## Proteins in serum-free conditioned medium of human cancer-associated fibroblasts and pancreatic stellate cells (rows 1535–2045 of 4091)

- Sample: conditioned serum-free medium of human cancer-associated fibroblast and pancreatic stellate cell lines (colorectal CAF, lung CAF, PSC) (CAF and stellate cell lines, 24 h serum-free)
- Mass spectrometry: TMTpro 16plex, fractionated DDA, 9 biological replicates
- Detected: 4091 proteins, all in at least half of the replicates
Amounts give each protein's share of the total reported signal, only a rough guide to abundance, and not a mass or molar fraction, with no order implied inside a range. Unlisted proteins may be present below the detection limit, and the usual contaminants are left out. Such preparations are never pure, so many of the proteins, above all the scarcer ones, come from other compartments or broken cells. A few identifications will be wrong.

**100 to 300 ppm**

| gene | description |
| --- | --- |
| ACTR1A | Alpha-centractin |
| ADAMTS12 | A disintegrin and metalloproteinase with thrombospondin motifs 12 |
| ADAMTS7 | A disintegrin and metalloproteinase with thrombospondin motifs 7 |
| ADD1 | Alpha-adducin |
| ADI1 | Acireductone dioxygenase |
| AGFG1 | Arf-GAP domain and FG repeat-containing protein 1 |
| AIMP2 | Aminoacyl tRNA synthase complex-interacting multifunctional protein 2 |
| AK3 | GTP:AMP phosphotransferase AK3, mitochondrial |
| AKR1C3 | Aldo-keto reductase family 1 member C3 |
| AMPD2 | AMP deaminase 2 |
| AP2A2 | AP-2 complex subunit alpha-2 |
| ARF3 | ADP-ribosylation factor 3 |
| ARPC5L | Actin-related protein 2/3 complex subunit 5-like protein |
| ATOX1 | Copper transport protein ATOX1 |
| ATP2B4 | Plasma membrane calcium-transporting ATPase 4 |
| ATXN10 | Ataxin-10 |
| B4GAT1 | Beta-1,4-glucuronyltransferase 1 |
| BAIAP2 | BAR/IMD domain-containing adapter protein 2 |
| BAIAP2L1 | BAR/IMD domain-containing adapter protein 2-like 1 |
| BCAT2 | Branched-chain-amino-acid aminotransferase, mitochondrial |
| BTF3 | Transcription factor BTF3 |
| BYSL | Bystin |
| CAMK2D | Calcium/calmodulin-dependent protein kinase type II subunit delta |
| CAPNS1 | Calpain small subunit 1 |
| CARM1 | Histone-arginine methyltransferase CARM1 |
| CBX1 | Chromobox protein homolog 1 |
| CBX5 | Chromobox protein homolog 5 |
| CCAR1 | Cell division cycle and apoptosis regulator protein 1 |
| CD2BP2 | CD2 antigen cytoplasmic tail-binding protein 2 |
| CDC42 | Cell division control protein 42 homolog |
| CDCP1 | CUB domain-containing protein 1 |
| CETN2 | Centrin-2 |
| CHLSN | Protein cholesin |
| CHMP1A | Charged multivesicular body protein 1a |
| CHMP4A | Charged multivesicular body protein 4a |
| CLNS1A | Methylosome subunit pICln |
| CMSS1 | Protein CMSS1 |
| CNP | 2',3'-cyclic-nucleotide 3'-phosphodiesterase |
| COPS6 | COP9 signalosome complex subunit 6 |
| COX5A | Cytochrome c oxidase subunit 5A, mitochondrial |
| COX6B1 | Cytochrome c oxidase subunit 6B1 |
| CPD | Carboxypeptidase D |
| CPNE1 | Copine-1 |
| CPOX | Oxygen-dependent coproporphyrinogen-III oxidase, mitochondrial |
| CPPED1 | Serine/threonine-protein phosphatase CPPED1 |
| CPSF7 | Cleavage and polyadenylation specificity factor subunit 7 |
| CRELD2 | Protein disulfide isomerase CRELD2 |
| CRIP2 | Cysteine-rich protein 2 |
| CSNK2A2 | Casein kinase II subunit alpha' |
| CSRP2 | Cysteine and glycine-rich protein 2 |
| CTR9 | RNA polymerase-associated protein CTR9 homolog |
| CWC15 | Spliceosome-associated protein CWC15 homolog |
| DAZAP1 | DAZ-associated protein 1 |
| DCBLD2 | Discoidin, CUB and LCCL domain-containing protein 2 |
| DDB2 | DNA damage-binding protein 2 |
| DDT | D-dopachrome decarboxylase |
| DERA | Deoxyribose-phosphate aldolase |
| DHX36 | ATP-dependent DNA/RNA helicase DHX36 |
| DLG1 | Disks large homolog 1 |
| DNAJC2 | DnaJ homolog subfamily C member 2 |
| DUSP3 | Dual specificity protein phosphatase 3 |
| DYNC1LI1 | Cytoplasmic dynein 1 light intermediate chain 1 |
| DYNC1LI2 | Cytoplasmic dynein 1 light intermediate chain 2 |
| EIF4EBP1 | Eukaryotic translation initiation factor 4E-binding protein 1 |
| EMD | Emerin |
| ENOPH1 | Enolase-phosphatase E1 |
| EPB41L1 | Band 4.1-like protein 1 |
| EPHA4 | Ephrin type-A receptor 4 |
| EPHB2 | Ephrin type-B receptor 2 |
| ESF1 | ESF1 homolog |
| EXOSC2 | Exosome complex component RRP4 |
| F11R | Junctional adhesion molecule A |
| FAM20C | Extracellular serine/threonine protein kinase FAM20C |
| FAM50A | Protein FAM50A |
| FBL | rRNA 2'-O-methyltransferase fibrillarin |
| FKBP2 | Peptidyl-prolyl cis-trans isomerase FKBP2 |
| FKBP5 | Peptidyl-prolyl cis-trans isomerase FKBP5 |
| FLNA | Filamin-A |
| FOXK1 | Forkhead box protein K1 |
| FXR2 | RNA-binding protein FXR2 |
| GALNS | N-acetylgalactosamine-6-sulfatase |
| GIPC1 | PDZ domain-containing protein GIPC1 |
| GNAI2 | Guanine nucleotide-binding protein G(i) subunit alpha-2 |
| GNB2 | Guanine nucleotide-binding protein G(I)/G(S)/G(T) subunit beta-2 |
| GNG12 | Guanine nucleotide-binding protein G(I)/G(S)/G(O) subunit gamma-12 |
| GPHN | Gephyrin |
| GTPBP4 | GTP-binding protein 4 |
| GUSB | Beta-glucuronidase |
| H1-0 | Histone H1.0 |
| H1-3 | Histone H1.3 |
| H2BC18 | Histone H2B type 2-F |
| H3-3A | Histone H3.3 |
| HAPLN3 | Hyaluronan and proteoglycan link protein 3 |
| HCLS1 | Hematopoietic lineage cell-specific protein |
| HDAC2 | Histone deacetylase 2 |
| HDGFL2 | Hepatoma-derived growth factor-related protein 2 |
| HDHD2 | Haloacid dehalogenase-like hydrolase domain-containing protein 2 |
| HEXIM1 | Protein HEXIM1 |
| HIBADH | 3-hydroxyisobutyrate dehydrogenase, mitochondrial |
| HMBS | Porphobilinogen deaminase |
| HNRNPH1 | Heterogeneous nuclear ribonucleoprotein H |
| HS3ST1 | Heparan sulfate glucosamine 3-O-sulfotransferase 1 |
| HSD17B4 | Peroxisomal multifunctional enzyme type 2 |
| HSPA2 | Heat shock-related 70 kDa protein 2 |
| HYI | Putative hydroxypyruvate isomerase |
| IDI1 | Isopentenyl-diphosphate Delta-isomerase 1 |
| IPO4 | Importin-4 |
| IRGQ | Immunity-related GTPase family Q protein |
| JAG1 | Protein jagged-1 |
| KPNA4 | Importin subunit alpha-3 |
| LANCL1 | Glutathione S-transferase LANCL1 |
| LIPG | Endothelial lipase |
| LNPEP | Leucyl-cystinyl aminopeptidase |
| LRRFIP2 | Leucine-rich repeat flightless-interacting protein 2 |
| LSM8 | U6 snRNA-associated Sm-like protein LSm8 |
| LYAR | Cell growth-regulating nucleolar protein |
| MAP7D1 | MAP7 domain-containing protein 1 |
| MESD | LRP chaperone MESD |
| MFAP1 | Microfibrillar-associated protein 1 |
| MMUT | Methylmalonyl-CoA mutase, mitochondrial |
| MPHOSPH10 | U3 small nucleolar ribonucleoprotein protein MPP10 |
| MPRIP | Myosin phosphatase Rho-interacting protein |
| MRI1 | Methylthioribose-1-phosphate isomerase |
| MVD | Diphosphomevalonate decarboxylase |
| MYG1 | MYG1 exonuclease |
| MYL9 | Myosin regulatory light polypeptide 9 |
| NAA50 | N-alpha-acetyltransferase 50 |
| NAPA | Alpha-soluble NSF attachment protein |
| NCAPH | Condensin complex subunit 2 |
| NHERF2 | Na(+)/H(+) exchange regulatory cofactor NHE-RF2 |
| NIF3L1 | NIF3-like protein 1 |
| NNMT | Nicotinamide N-methyltransferase |
| NOTCH2 | Neurogenic locus notch homolog protein 2 |
| NQO2 | Ribosyldihydronicotinamide dehydrogenase [quinone] |
| NUDT9 | ADP-ribose pyrophosphatase, mitochondrial |
| OPTN | Optineurin |
| PAF1 | RNA polymerase II-associated factor 1 homolog |
| PAFAH1B3 | Platelet-activating factor acetylhydrolase IB subunit alpha1 |
| PAPSS1 | Bifunctional 3'-phosphoadenosine 5'-phosphosulfate synthase 1 |
| PAPSS2 | Bifunctional 3'-phosphoadenosine 5'-phosphosulfate synthase 2 |
| PCLAF | PCNA-associated factor |
| PDLIM2 | PDZ and LIM domain protein 2 |
| PDS5A | Sister chromatid cohesion protein PDS5 homolog A |
| PEX19 | Peroxisomal biogenesis factor 19 |
| PHF5A | PHD finger-like domain-containing protein 5A |
| PHF6 | PHD finger protein 6 |
| PICALM | Phosphatidylinositol-binding clathrin assembly protein |
| PLA2G15 | Lysosomal phospholipase A and acyltransferase |
| PLBD1 | Phospholipase B-like 1 |
| PLRG1 | Pleiotropic regulator 1 |
| PMM2 | Phosphomannomutase 2 |
| PNN | Pinin |
| PODXL | Podocalyxin |
| POFUT1 | GDP-fucose protein O-fucosyltransferase 1 |
| POLR1A | DNA-directed RNA polymerase I subunit RPA1 |
| POLR1C | DNA-directed RNA polymerases I and III subunit RPAC1 |
| POLR2B | DNA-directed RNA polymerase II subunit RPB2 |
| POR | NADPH--cytochrome P450 reductase |
| PPA2 | Inorganic pyrophosphatase 2, mitochondrial |
| PPIC | Peptidyl-prolyl cis-trans isomerase C |
| PPM1F | Protein phosphatase 1F |
| PPP1CA | Serine/threonine-protein phosphatase PP1-alpha catalytic subunit |
| PPP6C | Serine/threonine-protein phosphatase 6 catalytic subunit |
| PPWD1 | Peptidylprolyl isomerase domain and WD repeat-containing protein 1 |
| PRCC | Proline-rich protein PRCC |
| PRKACA | cAMP-dependent protein kinase catalytic subunit alpha |
| PRPF31 | U4/U6 small nuclear ribonucleoprotein Prp31 |
| PRSS2 | Trypsin-2 |
| PTPN12 | Tyrosine-protein phosphatase non-receptor type 12 |
| PTPRJ | Receptor-type tyrosine-protein phosphatase eta |
| PXN | Paxillin |
| PYCARD | Apoptosis-associated speck-like protein containing a CARD |
| QDPR | Dihydropteridine reductase |
| RAB10 | Ras-related protein Rab-10 |
| RAB14 | Ras-related protein Rab-14 |
| RAB2A | Ras-related protein Rab-2A |
| RAC1 | Ras-related C3 botulinum toxin substrate 1 |
| RANBP3 | Ran-binding protein 3 |
| RAP1GDS1 | Rap1 GTPase-GDP dissociation stimulator 1 |
| RARRES1 | Retinoic acid receptor responder protein 1 |
| RBBP4 | Histone-binding protein RBBP4 |
| RBM22 | Pre-mRNA-splicing factor RBM22 |
| RBM39 | RNA-binding protein 39 |
| RNF40 | E3 ubiquitin-protein ligase BRE1B |
| RPIA | Ribose-5-phosphate isomerase |
| RPL37 | Large ribosomal subunit protein eL37 |
| RPS20 | Small ribosomal subunit protein uS10 |
| RPS4Y1 | Small ribosomal subunit protein eS4, Y isoform 1 |
| RRM2 | Ribonucleoside-diphosphate reductase subunit M2 |
| SCRIB | Protein scribble homolog |
| SDHA | Succinate dehydrogenase [ubiquinone] flavoprotein subunit, mitochondrial |
| SEC13 | Protein SEC13 homolog |
| SEC24D | Protein transport protein Sec24D |
| SEPHS1 | Selenide, water dikinase 1 |
| SEPTIN10 | Septin-10 |
| SFRP1 | Secreted frizzled-related protein 1 |
| SGTB | Small glutamine-rich tetratricopeptide repeat-containing protein beta |
| SHMT1 | Serine hydroxymethyltransferase, cytosolic |
| SKIC8 | Superkiller complex protein 8 |
| SLC7A5 | Large neutral amino acids transporter small subunit 1 |
| SNAP23 | Synaptosomal-associated protein 23 |
| SNRPB2 | U2 small nuclear ribonucleoprotein B'' |
| SNX1 | Sorting nexin-1 |
| SNX12 | Sorting nexin-12 |
| SNX6 | Sorting nexin-6 |
| SON | Protein SON |
| SPATS2L | SPATS2-like protein |
| SRA1 | Steroid receptor RNA activator 1 |
| SRSF11 | Serine/arginine-rich splicing factor 11 |
| SRSF6 | Serine/arginine-rich splicing factor 6 |
| STAG2 | Cohesin subunit SA-2 |
| STAMBP | STAM-binding protein |
| STC1 | Stanniocalcin-1 |
| STX7 | Syntaxin-7 |
| SUCLG2 | Succinate--CoA ligase [GDP-forming] subunit beta, mitochondrial |
| SVIL | Supervillin |
| TAF15 | TATA-binding protein-associated factor 2N |
| TFAM | Transcription factor A, mitochondrial |
| THOC2 | THO complex subunit 2 |
| THSD4 | Thrombospondin type-1 domain-containing protein 4 |
| TKFC | Triokinase/FMN cyclase |
| TNFAIP6 | Tumor necrosis factor-inducible gene 6 protein |
| TOMM34 | Mitochondrial import receptor subunit TOM34 |
| TOMM70 | Mitochondrial import receptor subunit TOM70 |
| TOP2B | DNA topoisomerase 2-beta |
| TOR1AIP1 | Torsin-1A-interacting protein 1 |
| TPD52 | Tumor protein D52 |
| TRA2B | Transformer-2 protein homolog beta |
| TRAPPC3 | Trafficking protein particle complex subunit 3 |
| TRIP10 | Cdc42-interacting protein 4 |
| TRMT6 | tRNA (adenine(58)-N(1))-methyltransferase non-catalytic subunit TRM6 |
| TUBA4A | Tubulin alpha-4A chain |
| TWSG1 | Twisted gastrulation protein homolog 1 |
| UBAP2 | Ubiquitin-associated protein 2 |
| UBLCP1 | Ubiquitin-like domain-containing CTD phosphatase 1 |
| UBXN1 | UBX domain-containing protein 1 |
| UROD | Uroporphyrinogen decarboxylase |
| USP15 | Ubiquitin carboxyl-terminal hydrolase 15 |
| VWA1 | von Willebrand factor A domain-containing protein 1 |
| WDR44 | WD repeat-containing protein 44 |
| WDR5 | WD repeat-containing protein 5 |
| ZC3H14 | Zinc finger CCCH domain-containing protein 14 |

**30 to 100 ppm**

| gene | description |
| --- | --- |
| AAMDC | Mth938 domain-containing protein |
| ABCF2 | ATP-binding cassette sub-family F member 2 |
| ACBD3 | Golgi resident protein GCP60 |
| ACP1 | Low molecular weight phosphotyrosine protein phosphatase |
| ACYP1 | Acylphosphatase-1 |
| APIP | Methylthioribulose-1-phosphate dehydratase |
| AREG | Amphiregulin |
| ARF4 | ADP-ribosylation factor 4 |
| ARFGAP2 | ADP-ribosylation factor GTPase-activating protein 2 |
| ARID1A | AT-rich interactive domain-containing protein 1A |
| ARRB1 | Beta-arrestin-1 |
| ARRDC1 | Arrestin domain-containing protein 1 |
| ASAH1 | Acid ceramidase |
| ASMTL | Probable bifunctional dTTP/UTP pyrophosphatase/methyltransferase protein |
| ATG3 | Ubiquitin-like-conjugating enzyme ATG3 |
| B4GALT1 | Beta-1,4-galactosyltransferase 1 |
| B4GALT4 | Beta-1,4-galactosyltransferase 4 |
| BANF1 | Barrier-to-autointegration factor |
| BAX | Apoptosis regulator BAX |
| BCAR1 | Breast cancer anti-estrogen resistance protein 1 |
| BICD2 | Protein bicaudal D homolog 2 |
| BLVRA | Biliverdin reductase A |
| BOD1L1 | Biorientation of chromosomes in cell division protein 1-like 1 |
| BOP1 | Ribosome biogenesis protein BOP1 |
| BRK1 | Protein BRICK1 |
| BST1 | ADP-ribosyl cyclase/cyclic ADP-ribose hydrolase 2 |
| BTF3L4 | Transcription factor BTF3 homolog 4 |
| CAPS | Calcyphosin |
| CARHSP1 | Calcium-regulated heat-stable protein 1 |
| CASK | Peripheral plasma membrane protein CASK |
| CAVIN2 | Caveolae-associated protein 2 |
| CBR3 | Carbonyl reductase [NADPH] 3 |
| CCNK | Cyclin-K |
| CD81 | CD81 antigen |
| CDK11B | Cyclin-dependent kinase 11B |
| CEP55 | Centrosomal protein of 55 kDa |
| CHERP | Calcium homeostasis endoplasmic reticulum protein |
| CHGB | Secretogranin-1 |
| CHMP1B | Charged multivesicular body protein 1b |
| CKB | Creatine kinase B-type |
| CKMT1A | Creatine kinase U-type, mitochondrial |
| CLIP2 | CAP-Gly domain-containing linker protein 2 |
| CLN5 | Bis(monoacylglycero)phosphate synthase CLN5 |
| CNOT3 | CCR4-NOT transcription complex subunit 3 |
| COL14A1 | Collagen alpha-1(XIV) chain |
| COL17A1 | Collagen alpha-1(XVII) chain |
| COL2A1 | Collagen alpha-1(II) chain |
| COPZ1 | Coatomer subunit zeta-1 |
| CPQ | Carboxypeptidase Q |
| CPSF3 | Cleavage and polyadenylation specificity factor subunit 3 |
| CRYBG1 | Beta/gamma crystallin domain-containing protein 1 |
| CSTF1 | Cleavage stimulation factor subunit 1 |
| CTH | Cystathionine gamma-lyase |
| CTNNBL1 | Beta-catenin-like protein 1 |
| CXCL1 | Growth-regulated alpha protein |
| CYB5A | Cytochrome b5 |
| DCUN1D1 | DCN1-like protein 1 |
| DDR1 | Epithelial discoidin domain-containing receptor 1 |
| DDX18 | ATP-dependent RNA helicase DDX18 |
| DDX3X | ATP-dependent RNA helicase DDX3X |
| DNAJC13 | DnaJ homolog subfamily C member 13 |
| DTYMK | Thymidylate kinase |
| DYNLL1 | Dynein light chain 1, cytoplasmic |
| DYNLRB1 | Dynein light chain roadblock-type 1 |
| ECHDC1 | Ethylmalonyl-CoA decarboxylase |
| EFNB2 | Ephrin-B2 |
| EIF2B4 | Translation initiation factor eIF2B subunit delta |
| EIF4E | Eukaryotic translation initiation factor 4E |
| ELAC2 | Zinc phosphodiesterase ELAC protein 2 |
| ELOC | Elongin-C |
| ELP1 | Elongator complex protein 1 |
| ENG | Endoglin |
| EPS8L2 | Epidermal growth factor receptor kinase substrate 8-like protein 2 |
| ETFA | Electron transfer flavoprotein subunit alpha, mitochondrial |
| EXOSC10 | Exosome complex component 10 |
| EXOSC7 | Exosome complex component RRP42 |
| EXTL2 | Exostosin-like 2 |
| FAM107B | Protein FAM107B |
| FAM136A | Protein FAM136A |
| FBLIM1 | Filamin-binding LIM protein 1 |
| FGFBP1 | Fibroblast growth factor-binding protein 1 |
| FHOD1 | FH1/FH2 domain-containing protein 1 |
| FKBP7 | Peptidyl-prolyl cis-trans isomerase FKBP7 |
| FSTL3 | Follistatin-related protein 3 |
| FTO | Alpha-ketoglutarate-dependent dioxygenase FTO |
| FUBP3 | Far upstream element-binding protein 3 |
| GAL | Galanin peptides |
| GALM | Galactose mutarotase |
| GALNT1 | Polypeptide N-acetylgalactosaminyltransferase 1 |
| GAPVD1 | GTPase-activating protein and VPS9 domain-containing protein 1 |
| GBP1 | Guanylate-binding protein 1 |
| GCLM | Glutamate--cysteine ligase regulatory subunit |
| GCNT2 | N-acetyllactosaminide beta-1,6-N-acetylglucosaminyl-transferase |
| GDF15 | Growth/differentiation factor 15 |
| GET3 | ATPase GET3 |
| GIGYF2 | GRB10-interacting GYF protein 2 |
| GLB1 | Beta-galactosidase |
| GLRX5 | Glutaredoxin-related protein 5, mitochondrial |
| GMDS | GDP-mannose 4,6 dehydratase |
| GMFB | Glia maturation factor beta |
| GNPNAT1 | Glucosamine 6-phosphate N-acetyltransferase |
| GNPTG | N-acetylglucosamine-1-phosphotransferase subunit gamma |
| GRHPR | Glyoxylate reductase/hydroxypyruvate reductase |
| H3-7 | Histone H3-7 |
| HINT2 | Adenosine 5'-monophosphoramidase HINT2 |
| HK2 | Hexokinase-2 |
| HLA-C | HLA class I histocompatibility antigen, C alpha chain |
| HMGN5 | High mobility group nucleosome-binding domain-containing protein 5 |
| HMOX2 | Heme oxygenase 2 |
| HNRNPH2 | Heterogeneous nuclear ribonucleoprotein H2 |
| HP1BP3 | Heterochromatin protein 1-binding protein 3 |
| HSPBP1 | Hsp70-binding protein 1 |
| IFI16 | Gamma-interferon-inducible protein 16 |
| IGF2BP2 | Insulin-like growth factor 2 mRNA-binding protein 2 |
| IL18 | Interleukin-18 |
| IL6ST | Interleukin-6 receptor subunit beta |
| IMMT | MICOS complex subunit MIC60 |
| IMPDH1 | Inosine-5'-monophosphate dehydrogenase 1 |
| INF2 | Inverted formin-2 |
| ISG15 | Ubiquitin-like protein ISG15 |
| KIF23 | Kinesin-like protein KIF23 |
| KIF4A | Chromosome-associated kinesin KIF4A |
| KRR1 | KRR1 small subunit processome component homolog |
| LARP4B | La-related protein 4B |
| LIG1 | DNA ligase 1 |
| LSM14A | Protein LSM14 homolog A |
| LSM14B | Protein LSM14 homolog B |
| LSM2 | U6 snRNA-associated Sm-like protein LSm2 |
| LYPLA2 | Acyl-protein thioesterase 2 |
| MAMDC2 | MAM domain-containing protein 2 |
| MAN1B1 | Endoplasmic reticulum mannosyl-oligosaccharide 1,2-alpha-mannosidase |
| MAP2 | Microtubule-associated protein 2 |
| MAP2K1 | Dual specificity mitogen-activated protein kinase kinase 1 |
| MAP2K3 | Dual specificity mitogen-activated protein kinase kinase 3 |
| MBNL1 | Muscleblind-like protein 1 |
| MGAT2 | Alpha-1,6-mannosyl-glycoprotein 2-beta-N-acetylglucosaminyltransferase |
| MISP | Mitotic interactor and substrate of PLK1 |
| MIX23 | Protein MIX23 |
| MOB4 | MOB-like protein phocein |
| MUC5B | Mucin-5B |
| MYCBP | c-Myc-binding protein |
| MYH14 | Myosin-14 |
| NAGA | Alpha-N-acetylgalactosaminidase |
| NAT10 | RNA cytidine acetyltransferase |
| NDNF | Protein NDNF |
| NDUFAB1 | Acyl carrier protein, mitochondrial |
| NEGR1 | Neuronal growth regulator 1 |
| NELFE | Negative elongation factor E |
| NF2 | Merlin |
| NPEPL1 | Probable aminopeptidase NPEPL1 |
| NUDCD3 | NudC domain-containing protein 3 |
| NUP50 | Nuclear pore complex protein Nup50 |
| OAF | Out at first protein homolog |
| OSMR | Oncostatin-M-specific receptor subunit beta |
| OXSR1 | Serine/threonine-protein kinase OSR1 |
| PACSIN3 | Protein kinase C and casein kinase substrate in neurons protein 3 |
| PAPOLA | Poly(A) polymerase alpha |
| PCBP2 | Poly(rC)-binding protein 2 |
| PCDHGC3 | Protocadherin gamma-C3 |
| PCSK1N | ProSAAS |
| PDCD10 | Programmed cell death protein 10 |
| PDCD6 | Programmed cell death protein 6 |
| PDCL3 | Phosducin-like protein 3 |
| PDE12 | 2',5'-phosphodiesterase 12 |
| PDS5B | Sister chromatid cohesion protein PDS5 homolog B |
| PGRMC1 | Membrane-associated progesterone receptor component 1 |
| PIK3IP1 | Phosphoinositide-3-kinase-interacting protein 1 |
| PIN1 | Peptidyl-prolyl cis-trans isomerase NIMA-interacting 1 |
| PITHD1 | PITH domain-containing protein 1 |
| PKP3 | Plakophilin-3 |
| PLAA | Phospholipase A-2-activating protein |
| PLD3 | 5'-3' exonuclease PLD3 |
| PLEKHA5 | Pleckstrin homology domain-containing family A member 5 |
| PNPO | Pyridoxine-5'-phosphate oxidase |
| POGLUT3 | Protein O-glucosyltransferase 3 |
| POLD3 | DNA polymerase delta subunit 3 |
| POLE3 | DNA polymerase epsilon subunit 3 |
| POLR2A | DNA-directed RNA polymerase II subunit RPB1 |
| POLR2H | DNA-directed RNA polymerases I, II, and III subunit RPABC3 |
| POP1 | Ribonucleases P/MRP protein subunit POP1 |
| PPFIBP1 | Liprin-beta-1 |
| PPIE | Peptidyl-prolyl cis-trans isomerase E |
| PPP3R1 | Calcineurin subunit B type 1 |
| PPP6R3 | Serine/threonine-protein phosphatase 6 regulatory subunit 3 |
| PQBP1 | Polyglutamine-binding protein 1 |
| PROCR | Endothelial protein C receptor |
| PRPF3 | U4/U6 small nuclear ribonucleoprotein Prp3 |
| PSMD8 | 26S proteasome non-ATPase regulatory subunit 8 |
| PTPA | Serine/threonine-protein phosphatase 2A activator |
| PTPN1 | Tyrosine-protein phosphatase non-receptor type 1 |
| PWP1 | Periodic tryptophan protein 1 homolog |
| RAB18 | Ras-related protein Rab-18 |
| RAB5C | Ras-related protein Rab-5C |
| RAB6A | Ras-related protein Rab-6A |
| RBBP7 | Histone-binding protein RBBP7 |
| RBM28 | RNA-binding protein 28 |
| RFC1 | Replication factor C subunit 1 |
| RIDA | 2-iminobutanoate/2-iminopropanoate deaminase |
| ROBO1 | Roundabout homolog 1 |
| ROCK1 | Rho-associated protein kinase 1 |
| RPAP3 | RNA polymerase II-associated protein 3 |
| RPL22 | Large ribosomal subunit protein eL22 |
| RPLP1 | Large ribosomal subunit protein P1 |
| RPS26 | Small ribosomal subunit protein eS26 |
| RPS27L | Ribosomal protein eS27-like |
| RRP15 | RRP15-like protein |
| RRS1 | Ribosome biogenesis regulatory protein homolog |
| S100A16 | Protein S100-A16 |
| SAP30BP | SAP30-binding protein |
| SCAF11 | Protein SCAF11 |
| SEC23IP | SEC23-interacting protein |
| SELENBP1 | Methanethiol oxidase |
| SF3A2 | Splicing factor 3A subunit 2 |
| SHISA5 | Protein shisa-5 |
| SIN3A | Paired amphipathic helix protein Sin3a |
| SIRPA | Tyrosine-protein phosphatase non-receptor type substrate 1 |
| SLIT2 | Slit homolog 2 protein |
| SMARCC1 | SWI/SNF complex subunit SMARCC1 |
| SMNDC1 | Survival of motor neuron-related-splicing factor 30 |
| SNAP29 | Synaptosomal-associated protein 29 |
| SNRPE | Small nuclear ribonucleoprotein E |
| SNU13 | NHP2-like protein 1 |
| SNX2 | Sorting nexin-2 |
| SNX3 | Sorting nexin-3 |
| SQSTM1 | Sequestosome-1 |
| SRPK1 | SRSF protein kinase 1 |
| SRPRA | Signal recognition particle receptor subunit alpha |
| SRRM1 | Serine/arginine repetitive matrix protein 1 |
| SRSF10 | Serine/arginine-rich splicing factor 10 |
| SRSF4 | Serine/arginine-rich splicing factor 4 |
| STK10 | Serine/threonine-protein kinase 10 |
| STK24 | Serine/threonine-protein kinase 24 |
| STRN | Striatin |
| SUMO1 | Small ubiquitin-related modifier 1 |
| TBL1XR1 | F-box-like/WD repeat-containing protein TBL1XR1 |
| TCEAL4 | Transcription elongation factor A protein-like 4 |
| TCN2 | Transcobalamin-2 |
| TGFBR3 | Transforming growth factor beta receptor type 3 |
| THOC1 | THO complex subunit 1 |
| TIMM9 | Mitochondrial import inner membrane translocase subunit Tim9 |
| TK1 | Thymidine kinase, cytosolic |
| TMA7 | Translation machinery-associated protein 7 |
| TMED10 | Transmembrane emp24 domain-containing protein 10 |
| TNPO3 | Transportin-3 |
| TOR1B | Torsin-1B |
| TPST1 | Protein-tyrosine sulfotransferase 1 |
| TRIP12 | E3 ubiquitin-protein ligase TRIP12 |
| TTC1 | Tetratricopeptide repeat protein 1 |
| TUBB4B | Tubulin beta-4B chain |
| UBE2C | Ubiquitin-conjugating enzyme E2 C |
| UBE2I | SUMO-conjugating enzyme UBC9 |
| UBE2R2 | Ubiquitin-conjugating enzyme E2 R2 |
| UBFD1 | Ubiquitin domain-containing protein UBFD1 |
| UBL4A | Ubiquitin-like protein 4A |
| UBQLN1 | Ubiquilin-1 |
| USP24 | Ubiquitin carboxyl-terminal hydrolase 24 |
| USP47 | Ubiquitin carboxyl-terminal hydrolase 47 |
| UXS1 | UDP-glucuronic acid decarboxylase 1 |
| VAPB | Vesicle-associated membrane protein-associated protein B/C |
| WDR33 | pre-mRNA 3' end processing protein WDR33 |
| WDR77 | Methylosome protein WDR77 |
| WIPF2 | WAS/WASL-interacting protein family member 2 |
| WNK1 | Serine/threonine-protein kinase WNK1 |
| XRCC1 | DNA repair protein XRCC1 |
| XYLT2 | Xylosyltransferase 2 |
| YKT6 | Synaptobrevin homolog YKT6 |
| ZC3H11A | Zinc finger CCCH domain-containing protein 11A |
| ZCCHC8 | Zinc finger CCHC domain-containing protein 8 |
| ZNF638 | Zinc finger protein 638 |